## Aldehyde dehydrogenase 1A1 (Aldh1a1) in Mus musculus (entries 1 to 190 of 380)

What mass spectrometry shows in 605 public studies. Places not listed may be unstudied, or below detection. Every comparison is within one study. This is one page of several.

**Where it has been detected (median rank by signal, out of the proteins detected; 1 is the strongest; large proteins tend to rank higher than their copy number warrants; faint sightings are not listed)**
- alveolar type 2 cells	no. 21 of 3700 (1 study)
- peripheral nerve	no. 19 of 2900 (1 study)
- lung	no. 27 of 5000 (22 studies, middle half 21 to 62)
- podocytes	no. 35 of 7400 (1 study)
- granulosa cells	no. 30 of 3200 (1 study)
- lens	no. 36 of 3100 (2 studies, 32 to 40)
- ovary	no. 56 of 6900 (2 studies, 10 to 100)
- liver	no. 46 of 4300 (97 studies, middle half 26 to 67)
- testis	no. 54 of 4800 (10 studies, middle half 22 to 76)
- trachea	no. 28 of 1300 (1 study)
- lung fibroblasts	no. 68 of 7100 (1 study)
- sperm	no. 55 of 4200 (3 studies, 51 to 120)
- lens fiber cells	no. 41 of 2300 (1 study)
- reprogrammed hepatocytes	no. 59 of 3800 (1 study)
- bronchoalveolar lavage fluid	no. 23 of 320 (5 studies, 4 to 100)
- calvarial osteoblasts	no. 100 of 4800 (1 study)
- cecum	no. 110 of 4200 (1 study)
- pericytes	no. 120 of 5000 (1 study)
- Hepa 1-6 cells	no. 140 of 6100 (2 studies, 89 to 190)
- small intestine	no. 140 of 5200 (3 studies, 14 to 280)
- stomach	no. 180 of 7700 (3 studies, 160 to 480)
- cardiac endothelial cells	no. 98 of 2100 (1 study)
- gastric epithelial cells	no. 150 of 4400 (1 study)
- lung tumor	no. 160 of 5000 (2 studies, 110 to 210)
- primary hepatocytes	no. 180 of 4900 (2 studies, 53 to 310)
- proximal colon	no. 200 of 5900 (1 study)
- type II pneumocytes	no. 110 of 1600 (1 study)
- hepatocytes	no. 160 of 3600 (6 studies, 37 to 700)
- large intestine	no. 240 of 7300 (1 study)
- intestinal organoids	no. 200 of 4600 (3 studies, 69 to 1000)
- visceral adipose tissue	no. 250 of 6300 (2 studies, 160 to 330)
- gonadal adipose tissue	no. 250 of 6400 (1 study)
- AML12 cells	no. 250 of 5800 (2 studies, 150 to 340)
- Y1 cells	no. 200 of 3400 (1 study)
- intestinal juice	no. 65 of 360 (1 study)
- sciatic nerve	no. 210 of 3800 (2 studies, 18 to 400)
- prostate	no. 230 of 3100 (2 studies)
- intestine	no. 330 of 6000 (4 studies, 45 to 1400)
- ventral tegmental area	no. 260 of 3200 (1 study)
- cornea	no. 140 of 1000 (2 studies, 120 to 160)
- retina	no. 270 of 3000 (16 studies, middle half 190 to 620)
- subcutaneous adipose tissue	no. 390 of 6200 (2 studies, 350 to 430)
- cornea (Mus musculus with Homo sapiens)	no. 140 of 830 (1 study)
- intestinal villus	no. 180 of 1000 (1 study)
- neural retina	no. 460 of 6200 (2 studies, 220 to 700)
- epididymal white adipose tissue	no. 420 of 4800 (5 studies, 110 to 710)
- gonadal white adipose tissue	no. 200 of 1000 (1 study)
- hepatoma cells	no. 620 of 8600 (1 study)
- pancreas	no. 470 of 4800 (4 studies, 160 to 550)
- small mesenteric artery	no. 220 of 1100 (1 study)
- thoracic aorta	no. 620 of 7900 (1 study)
- jejunum	no. 470 of 4500 (4 studies, 49 to 620)
- subcutaneous white adipose tissue	no. 550 of 6100 (3 studies, 530 to 1100)
- striatum	no. 490 of 4700 (11 studies, middle half 400 to 650)
- KPK cells	no. 440 of 3700 (1 study)
- circle of Willis	no. 470 of 4000 (1 study)
- cerebellum	no. 450 of 3500 (12 studies, middle half 330 to 730)
- cochlea	no. 280 of 1300 (1 study)
- tear fluid	no. 290 of 1300 (2 studies, 270 to 310)
- cerebrospinal fluid	no. 260 of 1100 (7 studies, 120 to 380)
- spinal cord	no. 460 of 3300 (6 studies, 280 to 2100)
- cortical astrocytes	no. 660 of 6500 (1 study)
- thalamus	no. 590 of 5200 (2 studies, 510 to 660)
- spleen	no. 720 of 7500 (9 studies, middle half 360 to 780)
- colon	no. 480 of 3400 (11 studies, middle half 300 to 650)
- spermatogonia	no. 710 of 7300 (1 study)
- middle cerebral artery	no. 290 of 1100 (1 study)
- distal colon	no. 680 of 6000 (1 study)
- preCFU-E bone marrow progenitors	no. 600 of 4400 (1 study)
- ileum	no. 370 of 1600 (3 studies, 70 to 480)
- quadriceps muscle	no. 610 of 4200 (2 studies, 360 to 850)
- diaphragm	no. 740 of 6100 (1 study)
- hepatocellular carcinoma tumor	no. 320 of 1100 (1 study)
- feces (microbial community with Mus musculus)	no. 270 of 750 (1 study)
- reticulocytes	no. 460 of 2000 (1 study)
- preMegE bone marrow progenitors	no. 660 of 4200 (1 study)
- heart left ventricle	no. 730 of 5000 (3 studies, 520 to 1100)
- cortico-hippocampal neurons	no. 640 of 3800 (1 study)
- right atrium	no. 780 of 5500 (2 studies, 410 to 1200)
- intestinal smooth muscle	no. 330 of 960 (1 study)
- muscle-tendon junction	no. 630 of 3400 (1 study)
- neuroblastoma tumor	no. 1000 of 8200 (2 studies, 970 to 1100)
- forebrain	no. 800 of 4700 (2 studies, 760 to 840)
- rectus femoris muscle	no. 610 of 2700 (1 study)
- left atrium	no. 880 of 5300 (2 studies, 510 to 1200)
- ventral mesencephalon	no. 470 of 1500 (1 study)
- skeletal muscle	no. 700 of 3300 (15 studies, middle half 570 to 810)
- femur	no. 990 of 6200 (1 study)
- intestinal epithelial cells	no. 1100 of 7300 (1 study)
- pelvis	no. 990 of 6100 (1 study)
- submandibular gland	no. 790 of 3900 (1 study)
- frontal cortex	no. 840 of 4200 (3 studies, 840 to 1500)
- brain	no. 860 of 4400 (39 studies, middle half 580 to 1200)
- aorta	no. 780 of 3600 (5 studies, 450 to 2100)
- skin fibroblasts	no. 960 of 5400 (1 study)
- forearm bone	no. 1100 of 6400 (1 study)
- bone marrow	no. 680 of 2600 (5 studies, 530 to 1000)
- blood serum	no. 410 of 950 (2 studies, 380 to 450)
- hippocampal slice culture	no. 560 of 1800 (1 study)
- triceps brachii muscle	no. 600 of 2000 (1 study)
- ascites	no. 540 of 1500 (2 studies, 540 to 550)
- colon epithelial cells	no. 1200 of 6800 (3 studies, 690 to 2100)
- ileum (Mus musculus with Schistosoma mansoni)	no. 480 of 1100 (1 study)
- blood plasma	no. 430 of 840 (7 studies, 260 to 610)
- TtT/GF cells	no. 650 of 2000 (1 study)
- cerebral cortex	no. 1100 of 5400 (12 studies, middle half 900 to 2000)
- colon (Mus musculus with Citrobacter rodentium)	no. 1000 of 4700 (1 study)
- primary neurons	no. 450 of 900 (1 study)
- round spermatids	no. 1200 of 6100 (2 studies, 430 to 1900)
- heart	no. 960 of 4100 (26 studies, middle half 650 to 1100)
- heart infarct border zone	no. 830 of 2900 (1 study)
- suprachiasmatic nucleus	no. 600 of 1500 (1 study)
- right ventricle	no. 1100 of 4800 (4 studies, 780 to 2000)
- embryo head	no. 1400 of 7400 (1 study)
- blood basophils	no. 980 of 3700 (1 study)
- midbrain	no. 1200 of 5100 (1 study)
- pancreatic islets	no. 1200 of 5500 (3 studies, 860 to 5700)
- medial forebrain bundle	no. 660 of 1500 (1 study)
- astrocytes	no. 1400 of 6800 (2 studies, 660 to 2200)
- soleus muscle	no. 1100 of 4200 (7 studies, 340 to 1300)
- left ventricle	no. 1200 of 4700 (6 studies, 780 to 2200)
- tendon	no. 940 of 3000 (2 studies, 530 to 1400)
- calvaria	no. 1200 of 4600 (1 study)
- liver-recruited macrophages	no. 1200 of 4600 (1 study)
- colonic mucus	no. 680 of 1500 (1 study)
- cortex	no. 1000 of 3400 (4 studies, 880 to 1100)
- aortic root	no. 880 of 2400 (1 study)
- brainstem	no. 1300 of 5000 (2 studies, 340 to 2200)
- caudate putamen	no. 680 of 1500 (1 study)
- gastrocnemius muscle	no. 1100 of 3400 (5 studies, 210 to 1100)
- pulmonary artery smooth muscle cells	no. 870 of 2200 (1 study)
- corpus callosum	no. 1300 of 5100 (2 studies, 1200 to 1500)
- hypothalamus	no. 1200 of 3900 (9 studies, middle half 1100 to 1300)
- cerebral microvessels	no. 910 of 2300 (1 study)
- liver sinusoidal endothelial cells	no. 1500 of 6500 (1 study)
- lung endothelial cells	no. 580 of 900 (1 study)
- sublingual gland	no. 1200 of 3900 (1 study)
- lung adenocarcinoma cells	no. 1400 of 5500 (1 study)
- small intestine epithelium	no. 1300 of 4200 (2 studies, 700 to 1800)
- nucleus accumbens	no. 810 of 1700 (4 studies, 580 to 1000)
- spermatocytes	no. 1600 of 7000 (1 study)
- muscle	no. 1200 of 3500 (1 study)
- kidney	no. 1400 of 5200 (18 studies, middle half 1200 to 2800)
- olfactory bulb	no. 1200 of 3600 (3 studies, 640 to 1500)
- pancreatic cancer organoids	no. 1400 of 5100 (1 study)
- hippocampus	no. 1400 of 4400 (36 studies, middle half 1100 to 1900)
- feces	no. 650 of 990 (1 study)
- hematopoietic stem cells	no. 1400 of 4900 (2 studies, 640 to 2300)
- saliva	no. 1100 of 2700 (1 study)
- preosteoclasts	no. 1600 of 5600 (1 study)
- cecal contents (microbial community with Mus musculus)	no. 910 of 1800 (1 study)
- hippocampal graft (Homo sapiens with Mus musculus)	no. 1900 of 7600 (1 study)
- dentate gyrus	no. 1300 of 3800 (2 studies, 720 to 2000)
- blood myeloid cells	no. 1700 of 6000 (1 study)
- gonadal white adipocytes	no. 2000 of 7600 (1 study)
- adipose tissue	no. 1800 of 6500 (1 study)
- brain endothelial cells	no. 1600 of 4900 (4 studies, 950 to 1900)
- kidney cortex	no. 960 of 1700 (2 studies, 860 to 1100)
- LSK hematopoietic stem and progenitor cells	no. 920 of 1500 (1 study)
- colon absorptive progenitor cells	no. 960 of 1600 (1 study)
- kidney (Mus musculus with Mouse kidney parvovirus)	no. 1100 of 2100 (1 study)
- tibialis anterior muscle	no. 1100 of 2000 (3 studies, 550 to 1900)
- pancreatic epithelial cells	no. 1800 of 5400 (1 study)
- brown adipose tissue	no. 1700 of 4300 (11 studies, middle half 1400 to 2200)
- lineage-negative bone marrow cells	no. 1600 of 4000 (1 study)
- aortic arch	no. 1100 of 1900 (2 studies, 1100 to 1200)
- skeletal muscle fibers	no. 1100 of 1800 (1 study)
- intestinal crypts	no. 1600 of 3800 (2 studies, 1000 to 2200)
- synovial fluid cells	no. 1500 of 3100 (1 study)
- Purkinje cells	no. 1400 of 2600 (1 study)
- lung neutrophils	no. 1700 of 4000 (2 studies, 710 to 2800)
- prefrontal cortex	no. 2100 of 5600 (4 studies, 1500 to 3200)
- cardiomyocytes	no. 2200 of 5800 (2 studies, 1100 to 3300)
- spinal cord neural stem cells	no. 2200 of 5400 (1 study)
- superior mesenteric artery	no. 1500 of 2400 (1 study)
- oocytes	no. 1300 of 2000 (1 study)
- ear dermis	no. 1300 of 2000 (1 study)
- colon epithelium (Mus musculus with Citrobacter rodentium)	no. 2400 of 6300 (1 study)
- cortical GFP-negative cells	no. 2000 of 3900 (2 studies, 1400 to 2500)
- thymus	no. 2800 of 7900 (2 studies, 2300 to 3300)
- hippocampal neurons	no. 2800 of 7300 (2 studies, 1000 to 4500)
- hippocampal CA pyramidal cell layer	no. 2100 of 3800 (1 study)
- cortical neurons	no. 2500 of 5400 (3 studies, 1500 to 3700)
- microglia	no. 3000 of 7200 (4 studies, 2600 to 4100)
- spinal cord stem cell cultures	no. 3200 of 7700 (1 study)
- MH22a cells	no. 2900 of 6300 (1 study)
- embryonic fibroblasts	no. 2700 of 4700 (6 studies, 880 to 3900)
- pancreatic cancer cells	no. 3500 of 7100 (1 study)
- mammary xenograft tumor (Homo sapiens with Mus musculus)	no. 3700 of 8100 (1 study)
- glomerulus	no. 4000 of 6300 (3 studies, 1700 to 5000)